**KRT71 (Keratin, type II cytoskeletal 71) in Homo sapiens**

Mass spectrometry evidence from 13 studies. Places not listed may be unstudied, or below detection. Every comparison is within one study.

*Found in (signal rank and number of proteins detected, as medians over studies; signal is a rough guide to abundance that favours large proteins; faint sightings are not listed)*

* stratum corneum: #33 of 3500 (1 study)
* SiHa cells: #450 of 1400 (1 study)
* skin: #850 of 3400 (5 studies, 110 to 2100)
* saliva: #540 of 1000 (1 study)
* esophageal epithelium: #910 of 2500 (1 study)
* HaCaT cells: #1400 of 5800 (2 studies, 1200 to 1600)
* melanoma: #1600 of 6100 (2 studies, 1000 to 2100)
* oral squamous cell carcinoma: #3000 of 4600 (1 study)

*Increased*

* abrocitinib 4 weeks vs before treatment, lesional skin, in skin tape strips from adults with moderate-to-severe atopic dermatitis, abrocitinib arm: 1.9× (n=11)